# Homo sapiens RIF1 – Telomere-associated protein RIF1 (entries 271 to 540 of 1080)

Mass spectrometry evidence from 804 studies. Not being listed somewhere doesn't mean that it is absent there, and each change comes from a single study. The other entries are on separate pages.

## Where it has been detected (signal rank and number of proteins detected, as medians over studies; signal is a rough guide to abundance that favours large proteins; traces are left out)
* T cells | no. 1900 of 4200 (4 studies, 1500 to 3000)
* SW48 cells | no. 1700 of 3400 (1 study)
* cerebral organoids | no. 2100 of 5400 (7 studies, 1500 to 4100)
* peripheral blood leukemia cells | no. 2200 of 5600 (3 studies)
* MelJuSo cells | no. 2100 of 5000 (2 studies, 1900 to 2300)
* BxPC-3 cells | no. 1700 of 3400 (2 studies)
* DKFZ-BT40 cells | no. 2200 of 5600 (1 study)
* A549 cells (Homo sapiens with Severe acute respiratory syndrome coronavirus 2) | no. 2000 of 4500 (3 studies, 1900 to 2000)
* SaOS-2 cells | no. 2400 of 7000 (1 study)
* BE(2)-C cells | no. 2200 of 5400 (2 studies, 1300 to 3100)
* SU-DIPGXIII cells | no. 1500 of 2600 (1 study)
* neural progenitor cells | no. 2500 of 7300 (3 studies, 2200 to 2800)
* T47D cells | no. 2200 of 5700 (4 studies, 700 to 2900)
* DAOY cells | no. 2500 of 7000 (1 study)
* PC-3 and PC-3M cells | no. 1500 of 2600 (1 study)
* peripheral blood AML blasts | no. 2200 of 5500 (1 study)
* PC-3 cells | no. 2400 of 6600 (8 studies, middle half 1600 to 3100)
* RD cells | no. 2600 of 7700 (2 studies, 1900 to 3300)
* U251 cells | no. 2400 of 6600 (2 studies)
* A431 cells | no. 2700 of 8000 (2 studies, 2400 to 2900)
* HepG2 cells | no. 2400 of 6400 (18 studies, middle half 1700 to 3300)
* HSB-2 cells | no. 1700 of 3300 (1 study)
* PEER cells | no. 1800 of 3400 (1 study)
* Huh7 cells | no. 2600 of 7400 (9 studies, middle half 1100 to 3100)
* MM.1S cells | no. 2300 of 5900 (7 studies, 280 to 3600)
* prostate cancer cells | no. 2800 of 8400 (2 studies, 2300 to 3200)
* A375 cells | no. 2400 of 6000 (13 studies, middle half 2100 to 2900)
* PNT1A cells | no. 2200 of 5300 (1 study)
* GAMG cells | no. 2600 of 7000 (2 studies, 2000 to 3200)
* WPMY-1 cells | no. 1700 of 3100 (1 study)
* SW1463 cells | no. 2800 of 8600 (1 study)
* HT-29 cells | no. 2700 of 7500 (5 studies, 180 to 3200)
* SK-OV-3 cells | no. 1900 of 3900 (1 study)
* MOLT-16 cells | no. 1800 of 3400 (1 study)
* Ramos cells | no. 2300 of 5500 (4 studies, 1100 to 2700)
* AC16 cells | no. 2500 of 6500 (2 studies, 2400 to 2600)
* HSC-6 cells | no. 1800 of 3200 (1 study)
* mesenchymal stem cells | no. 2600 of 6900 (2 studies, 2300 to 2900)
* SK-MEL-239 cells | no. 2200 of 4700 (1 study)
* ERα-CALUX cells | no. 2200 of 4700 (1 study)
* QBI-293 cells | no. 2700 of 7000 (1 study)
* brainstem organoids | no. 1700 of 3000 (1 study)
* EA.hy926 cells | no. 2800 of 7900 (2 studies, 2500 to 3200)
* RCC4 cells | no. 2600 of 6300 (1 study)
* pancreatic duct-like organoids | no. 2300 of 5000 (2 studies, 1500 to 3100)
* LP-1 cells | no. 2900 of 8100 (1 study)
* activated CD4+ T cells | no. 1900 of 3400 (1 study)
* PANC-1 cells | no. 2800 of 7200 (4 studies, 450 to 3400)
* lung adenocarcinoma cells | no. 2800 of 7100 (2 studies, 660 to 4900)
* RPTEC/TERT1 cells | no. 2100 of 4000 (1 study)
* cancer-associated fibroblasts | no. 2600 of 6400 (1 study)
* Huh1 cells | no. 2500 of 5900 (2 studies, 830 to 4200)
* HepAD38 cells | no. 2200 of 4400 (1 study)
* T24 cells | no. 2900 of 7700 (2 studies, 990 to 4900)
* pancreatic cancer cells | no. 2600 of 6300 (3 studies, 1000 to 3300)
* ABC-1 cells | no. 1900 of 3300 (1 study)
* Huh7 xenograft tumor (Homo sapiens with Mus musculus) | no. 2200 of 4400 (1 study)
* SUP-T1 cells | no. 1900 of 3100 (1 study)
* MNT-1 cells | no. 2600 of 5800 (2 studies, 2000 to 3100)
* A375R cells | no. 2500 of 5600 (1 study)
* OPM-2 cells | no. 3000 of 8100 (1 study)
* NCI-H23 cells | no. 2600 of 6100 (2 studies, 2200 to 3100)
* THP-1 macrophages (Homo sapiens with Vaccinia virus) | no. 2900 of 7200 (1 study)
* HPNE cells | no. 2400 of 4900 (1 study)
* prostate tumor orthograft (Homo sapiens with Mus musculus) | no. 1900 of 3000 (1 study)
* induced regulatory T cells | no. 2000 of 3500 (1 study)
* NCI-H292 cells | no. 2700 of 6000 (1 study)
* DLD-1 cells | no. 2100 of 3800 (7 studies, 1000 to 3100)
* dermal microvascular endothelial cells | no. 2800 of 6700 (2 studies, 2200 to 3500)
* retinal pigment epithelium | no. 2900 of 7100 (1 study)
* HFF-1 cells (Homo sapiens with Human betaherpesvirus 5) | no. 2500 of 5100 (1 study)
* NCI-H1975 cells | no. 3200 of 7900 (1 study)
* MV4-11 cells | no. 2800 of 6300 (6 studies, 1200 to 3800)
* iPSC-derived neurons | no. 2900 of 6800 (4 studies, 880 to 4800)
* ALL-SIL cells | no. 2000 of 3300 (1 study)
* A2780 cells | no. 3100 of 7600 (2 studies, 2200 to 4000)
* HBEC3-KT cells | no. 2400 of 4600 (1 study)
* HCT-15 cells | no. 2700 of 5900 (2 studies, 2700 to 2800)
* mammary epithelial and breast cancer cell lines | no. 2400 of 4300 (1 study)
* NCI-H660 cells | no. 3500 of 9500 (1 study)
* iPSC-derived retinal pigment epithelium | no. 3200 of 7600 (1 study)
* iPSC-derived macrophages | no. 3500 of 9100 (1 study)
* BT-474 cells | no. 2800 of 5800 (4 studies, 560 to 3800)
* HK-2 cells | no. 2500 of 4600 (2 studies, 2300 to 2700)
* neutrophils | no. 2600 of 5000 (1 study)
* hCMEC/D3 cells | no. 2700 of 5500 (2 studies, 1900 to 3600)
* HFF-1 cells | no. 2700 of 5400 (1 study)
* THP-1 macrophages | no. 2800 of 5900 (2 studies, 2700 to 3000)
* iPSC-derived midbrain progenitor cells | no. 3000 of 6700 (1 study)
* pericytes (Homo sapiens with Human immunodeficiency virus 1 with Severe acute respiratory syndrome coronavirus 2) | no. 3000 of 6500 (1 study)
* RPE-1 cells | no. 2500 of 4600 (1 study)
* DU145 cells | no. 2900 of 6000 (1 study)
* pelvis bone marrow | no. 2800 of 5500 (1 study)
* skin tumor | no. 3000 of 6500 (1 study)
* pericytes (Homo sapiens with Severe acute respiratory syndrome coronavirus 2) | no. 3000 of 6500 (1 study)
* medulloblastoma | no. 3300 of 7700 (2 studies, 2200 to 4400)
* mesangial cells | no. 3100 of 6800 (1 study)
* HEK293A cells | no. 2500 of 4400 (1 study)
* Burkitt lymphoma tumor | no. 2600 of 4900 (1 study)
* MEG-01 cells | no. 3300 of 7300 (2 studies, 2000 to 4600)
* iPSC-derived astrocytes | no. 3000 of 6100 (2 studies, 2700 to 3300)
* pericytes | no. 3100 of 6500 (1 study)
* OKF6/TERT1 cells | no. 2500 of 4100 (1 study)
* pancreatic tumor | no. 3500 of 8200 (2 studies, 3400 to 3600)
* LPS141 cells | no. 3200 of 6600 (1 study)
* iPSC-derived astrocytes (Homo sapiens with JC polyomavirus) | no. 3400 of 7600 (1 study)
* N/TERT keratinocytes | no. 2700 of 4700 (1 study)
* head and neck squamous cell carcinoma tumor | no. 3800 of 9200 (1 study)
* KM12SM cells | no. 3200 of 6700 (1 study)
* AML blasts | no. 3000 of 5800 (2 studies, 2800 to 3200)
* KM12C cells | no. 3300 of 6800 (1 study)
* SeAx cells | no. 2300 of 3500 (1 study)
* MFM223 and MDA-MB-231 cells | no. 3300 of 6900 (1 study)
* KARPAS-45 cells | no. 2300 of 3400 (1 study)
* liver sinusoidal endothelial cells | no. 3300 of 6800 (1 study)
* colon cancer cells | no. 3200 of 6100 (1 study)
* EGI-1 cells | no. 3100 of 5800 (1 study)
* Capan-2 cells | no. 2900 of 4900 (1 study)
* ovarian tumor | no. 3700 of 8100 (2 studies, 3200 to 4200)
* mammary xenograft tumor (Homo sapiens with Mus musculus) | no. 3700 of 8100 (1 study)
* melanoma cells | no. 3600 of 7400 (1 study)
* diffuse intrinsic pontine glioma cells | no. 2700 of 4100 (1 study)
* PSN1 cells | no. 3900 of 8900 (1 study)
* HPAF-II cells | no. 2900 of 4900 (1 study)
* tumor | no. 3300 of 6200 (1 study)
* breast | no. 3400 of 6600 (2 studies, 3000 to 3900)
* lung | no. 4200 of 9800 (2 studies, 3500 to 4900)
* astrocytes (Homo sapiens with Human immunodeficiency virus 1 with Severe acute respiratory syndrome coronavirus 2) | no. 3200 of 5600 (1 study)
* BJ-5ta cells | no. 3400 of 6400 (1 study)
* peripheral blood mononuclear cells | no. 3300 of 6100 (2 studies, 2900 to 3800)
* CD4+ CAR-T cells | no. 3100 of 5100 (1 study)
* HFFF2 cells | no. 3500 of 6700 (1 study)
* iPSC-derived microglia | no. 3500 of 6500 (1 study)
* skin fibroblasts | no. 3600 of 6500 (2 studies, 1900 to 5200)
* LNCaP cells | no. 3500 of 6300 (5 studies, 2400 to 3900)
* A549-ACE2 cells (Homo sapiens with Severe acute respiratory syndrome-related coronavirus) | no. 3300 of 5700 (1 study)
* naive T cells | no. 3300 of 5400 (1 study)
* aortic smooth muscle cells | no. 3200 of 5300 (1 study)
* astrocytes (Homo sapiens with Severe acute respiratory syndrome coronavirus 2) | no. 3300 of 5600 (1 study)
* SNU-387 cells | no. 3600 of 6300 (2 studies, 2700 to 4400)
* MCF10A cells | no. 3800 of 7200 (5 studies, 400 to 4300)
* HMy2.C1R cells | no. 4000 of 7700 (1 study)
* mobilized peripheral blood CD34+ cells | no. 4200 of 8300 (1 study)
* placenta barrier model | no. 3800 of 7000 (1 study)
* A1847 cells | no. 3000 of 4400 (1 study)
* enteroids | no. 3700 of 6300 (1 study)
* induced hepatocytes | no. 3500 of 5900 (1 study)
* lentoid bodies | no. 4300 of 8700 (1 study)
* umbilical vein endothelial cells | no. 3600 of 5900 (2 studies, 3500 to 3700)
* brain microvascular endothelial cells | no. 3700 of 6300 (2 studies, 2400 to 5100)
* patient-derived tumoroids | no. 3800 of 6600 (1 study)
* cholangiocytes | no. 4100 of 7500 (1 study)
* astrocytes | no. 3500 of 5600 (1 study)
* NCI-H2030 cells | no. 3500 of 5600 (2 studies, 3400 to 3700)
* valve interstitial cells | no. 4100 of 7600 (1 study)
* pancreatic neuroendocrine neoplasm | no. 4000 of 7000 (1 study)
* SK-N-BE(2)-C cells | no. 3300 of 4700 (1 study)
* differentiated neural progenitor cells | no. 3700 of 5900 (1 study)
* heart left ventricle | no. 3500 of 5300 (2 studies, 1700 to 5400)
* medulloblastoma tumor | no. 4500 of 8300 (1 study)
* EBC-1 cells | no. 4200 of 7100 (1 study)
* leukemic stem/progenitor cells | no. 4400 of 7800 (1 study)
* low-grade serous ovarian carcinoma cell lines | no. 3700 of 5500 (1 study)
* double-positive cells | no. 3800 of 5800 (1 study)
* LX-2 cells | no. 4300 of 7300 (2 studies, 4200 to 4300)
* dermal fibroblasts | no. 4300 of 7200 (2 studies, 2700 to 5900)
* HUVEC | no. 4500 of 7500 (4 studies, 4100 to 5800)
* memory T cells | no. 3900 of 5500 (1 study)
* colon organoids | no. 4500 of 7500 (1 study)
* MRC-5 cells | no. 4100 of 5900 (1 study)
* liver metastasis | no. 4600 of 7000 (1 study)
* colorectal tumor | no. 5000 of 8000 (2 studies, 3300 to 6600)
* metastatic pancreatic ductal adenocarcinoma tumor | no. 4800 of 7000 (1 study)
* brain endothelial cells | no. 5300 of 8500 (1 study)
* aortic endothelial cells | no. 5600 of 8600 (1 study)
* endothelial colony forming cells | no. 5800 of 8300 (1 study)
* kidney endothelial cells | no. 5900 of 8500 (1 study)

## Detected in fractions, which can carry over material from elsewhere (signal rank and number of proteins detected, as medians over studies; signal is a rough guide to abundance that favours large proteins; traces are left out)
* Huh7 cells, nucleus | no. 29 of 4200 (1 study)
* fibroblasts, nucleus (Homo sapiens with Murine respirovirus) | no. 150 of 6600 (1 study)
* fibroblasts, nucleus | no. 170 of 6600 (1 study)
* KBM-7 cells, chromatin | no. 160 of 3200 (1 study)
* naive pluripotent stem cells, chromatin | no. 210 of 5600 (1 study)
* HEK293 cells, chromatin | no. 190 of 4500 (1 study)
* K562 cells, NP-40-soluble fraction | no. 300 of 5400 (1 study)
* HAP1 cells, nucleus | no. 220 of 2400 (1 study)
* HEK293 cells, Sarkosyl-soluble fraction | no. 300 of 3300 (1 study)
* HEK293F cells, nucleus | no. 400 of 5100 (1 study)
* HS-5 cells, culture medium | no. 420 of 1900 (1 study)
* HEK293T cells, microsomes | no. 790 of 6400 (1 study)
* BEAS-2B cells, nucleus | no. 660 of 3600 (1 study)
* HEK293T cells, FUS droplets | no. 550 of 2400 (1 study)
* HEK293 cells, nucleoplasm | no. 710 of 3700 (2 studies, 590 to 830)
* pancreatic cancer cell lines, nucleus | no. 640 of 2800 (1 study)
* HEK293 cells, polysome fractions 11-20 | no. 580 of 2300 (1 study)
* PNT2 cells, membranes | no. 710 of 3000 (1 study)
* U2OS cells, chromatin | no. 790 of 3600 (2 studies, 600 to 980)
* SHEP21N cells, membranes | no. 840 of 3200 (1 study)
* HEK293 cells, polysome fractions 9-10 | no. 800 of 2900 (1 study)
* RPMI 8226 cells, cell surface | no. 920 of 3400 (1 study)
* fibroblasts, organelles | no. 1400 of 6700 (1 study)
* foreskin fibroblasts, nucleus | no. 1200 of 4500 (1 study)
* iPSC-derived cardiac fibroblast matrix, decellularized extracellular matrix | no. 1500 of 5700 (1 study)
* LS1034 cells, culture medium | no. 1600 of 5700 (1 study)
* glioblastoma cells, mitochondria-associated membranes | no. 1800 of 7500 (1 study)
* fibroblasts, organelles (Homo sapiens with Murine respirovirus) | no. 1800 of 6700 (1 study)

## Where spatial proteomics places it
* chromatin | U2OS cells, THP-1 cells, CFBE41o- cells, A549 cells
* nucleus | NCI-H1568 cells, NCI-H1975 cells, NCI-H727 cells, liver, HEK293 cells, SGBS preadipocytes

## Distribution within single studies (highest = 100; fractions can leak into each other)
* biliary tract cancer cell lines 100, esophagus cancer cell lines 93, bone cancer cell lines 88, upper aerodigestive tract cancer cell lines 75, down to thyroid cancer cells 47
* HCC1569 cells 100, HCC1954 cells 89, HCC1937 cells 85, LCC2 cells 82, down to BT-549 cells 56
* SUM149PT cells 100, HCC38 cells 87, CAL-51 cells 83, MCF7 cells 76, down to HCC1419 cells 44
* induced pluripotent stem cells 100, embryoid bodies 72, foreskin fibroblasts 33
* induced pluripotent stem cells 100, HT-29 cells 69, RKO cells 49
* embryonic stem cells 100, embryoid bodies 69, foreskin fibroblasts 42
* embryonic stem cells 100, embryoid bodies 48, foreskin fibroblasts 36
* HEL92.1.7 cells 100, THP-1 cells 86, SET-2 cells 86, NB4 cells 82, down to SD-1 cells 35
* SH-4 cells 100, RPMI-7951 cells 76, SK-MEL-1 cells 64, SK-MEL-3 cells 49, down to A375 cells 26
* SU.86.86 cells 100, COR-L24 cells 72, KYSE-270 cells 41, TT cells 30
* embryonic stem cells 100, 2102Ep cells 66
* induced pluripotent stem cells 100, HUVEC 6, iPSC-derived endothelial cells 4
* HEK293T cells 100, HCT116 cells 62, RPE1 cells 59, U2OS cells 42
* PH5CH hepatocytes 100, Huh7 cells 80, HuH-6 cells 74, HLE cells 64, down to SNU-182 cells 26
* PANC-1 cells 100, Panc 10.05 cells 64, HPAC cells 61, MIA PaCa-2 cells 55, down to AsPC-1 cells 44
* K562 cells 100, HEK293 cells 70, MCF7 cells 42, Jurkat cells 35, down to LNCaP cells 8
* PH5CM-LTb1 cells 100, PH5CH-LTm cells 99, PH5CH cells 91, Huh7 cells 73, down to SNU-182 cells 24
* GIN8 cells 100, GIN31 cells 66, GIN28 cells 57, astrocytes 37
* fractions of neural stem cells: nucleus 100, whole 12, cytosol 10
* fractions of HEK293T cells: whole 100, microsomes 59, REEP5-positive ER membrane vesicles 42
* fractions of HEK293T cells: whole 100, microsomes 52, SEC61b-positive ER membrane vesicles 27

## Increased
* primary B cells isolated from human peripheral blood and cultured | EBV infection (2 days) vs uninfected | 2.2-fold (n=3)
* primary B cells isolated from human peripheral blood and cultured | EBV infection (4 days) vs uninfected | 3.1-fold (n=3)
* primary B cells isolated from human peripheral blood and cultured | EBV infection (7 days) vs uninfected | 2.3-fold (n=3)
* primary B cells isolated from human peripheral blood and cultured | EBV infection (14 days) vs uninfected | 1.7-fold (n=3)
* laser-microdissected epithelial cells from human fallopian tube lesions and high-grade serous carcinoma | invasive carcinoma vs FOXJ1-negative epithelium | 1.9-fold (n=6)
* human HEK293T cells | cPDS vs untreated | 1.5-fold (n=5)
* human HFF-1 foreskin fibroblasts | HCMV infection (48 h) vs mock, in wild-type cells | 1.8-fold (n=4)
* human HFF-1 foreskin fibroblasts | HCMV infection (72 h) vs mock, in wild-type cells | 5.4-fold (n=4)
* human HFF-1 foreskin fibroblasts | HCMV infection (48 h) vs mock, in ZAP knockout cells | 2.4-fold (n=4)
* human HFF-1 foreskin fibroblasts | HCMV infection (72 h) vs mock, in ZAP knockout cells | 2.8-fold (n=4)
* human HFFF-TERT fibroblasts | MG132 (from 2 h after infection) vs no MG132, in vaccinia virus infection at 12 h | 1.4-fold (n=3)
* human HT-29 colorectal adenocarcinoma cells | 50 µM mitragynine (24 h) vs DMSO vehicle | 2.9-fold (n=5)
* human hTERT-RPE-1 cells synchronised with palbociclib | 6 h (S phase) vs 0 h after release from palbociclib arrest | 1.3-fold (n=2)
* human hTERT-RPE-1 cells synchronised with palbociclib | 10 h (G2) vs 0 h after release from palbociclib arrest | 1.5-fold (n=2)
* human hTERT-RPE-1 cells synchronised with palbociclib | 15 h (M/early G1) vs 0 h after release from palbociclib arrest | 1.5-fold (n=2)
* human induced pluripotent stem cells 201B7 vs human dermal fibroblasts HDF1388 in culture | iPSC 201B7 vs parental dermal fibroblasts | 11-fold (n=3)
* human induced pluripotent stem cells differentiated into keratinocytes in culture | passage 0 vs day 17 of differentiation | 1.5-fold (n=5)
* human KGN granulosa tumor cells | PUM2 siRNA vs non-targeting siRNA | 1.8-fold (n=3)
* early-stage non-small cell lung cancer tumours | squamous cell carcinoma vs adenocarcinoma | 1.3-fold (n=32)
* early-stage non-small cell lung cancer tumours | large cell carcinoma vs adenocarcinoma | 1.3-fold (n=22)
* early-stage non-small cell lung cancer tumours | large cell neuroendocrine carcinoma vs adenocarcinoma | 2-fold (n=10)
* human MDA-MB-231 breast cancer cells | CX-5461 (18 h) vs untreated | 1.5-fold (n=5)
* human MDA-MB-435 cells | CPYPP (10 µM, 24 h) vs untreated | 1.5-fold (n=2)
* human RD embryonal rhabdomyosarcoma cells | STAU1 knockdown vs control | 1.7-fold (n=3)
* human induced pluripotent stem cell-derived retinal pigment epithelium monolayers | 12 h after enzymatic dissociation vs undissociated monolayer | 1.5-fold (n=3)
* human induced pluripotent stem cell-derived retinal pigment epithelium monolayers | 48 h after enzymatic dissociation vs undissociated monolayer | 1.5-fold (n=3)
* in vitro stimulated primary human T cells | chronic vs acute stimulation at day 6 | 2.1-fold (n=3)
* in vitro stimulated primary human T cells | chronic vs acute stimulation at day 8 | 1.9-fold (n=3)
* culture supernatant of human THP-1 cells | TNF plus cycloheximide (24 h) vs before treatment | 2.7-fold (n=4)

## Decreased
* human 1BR3-hTERT immortalized fibroblasts | 6 Gy irradiation (48 h) vs untreated, in PBRM1 knockout cells | 2.5-fold (n=2)
* human 22Rv1 prostate cancer cells | PeS-9 (4 µM, 48 h) vs DMSO vehicle | 2.6-fold (n=3)
* human A375 melanoma cells | vemurafenib (24 h) vs untreated | 2.2-fold (n=3)
* human A375 melanoma cells | riboflavin-deficient vs 1 µM riboflavin medium, 144 h | 1.9-fold (n=5)
* human A431 epidermoid carcinoma cells | gefitinib (48 h) vs untreated, both with control siRNA | 1.5-fold (n=3)
* human A431 epidermoid carcinoma cells | gefitinib (48 h) vs untreated, both with BCL6 siRNA | 1.4-fold (n=3)
* human A549 lung adenocarcinoma cells | bleomycin (60 ug/mL, 72 h) vs DMSO control | 1.8-fold (n=5)
* human A549 lung adenocarcinoma cells | dexamethasone (1 µM, 48 h) vs untreated | 1.7-fold (n=4)
* human A549 lung carcinoma cells | cisplatin vs dimethylformamide vehicle | 1.9-fold (n=5)
* human A549-ACE2 cells | tubercidin vs DMSO, SARS-CoV infected | 2.3-fold (n=4)
* human A549-ACE2 cells | tubercidin vs DMSO, SARS-CoV-2 infected | 2.6-fold (n=4)
* human Calu-3 cells | SARS-CoV-2 infection (24 h) vs mock | 1.4-fold (n=3)
* human cerebral organoids derived from stem cells | day 25 vs day 0 of differentiation | 1.9-fold (n=4)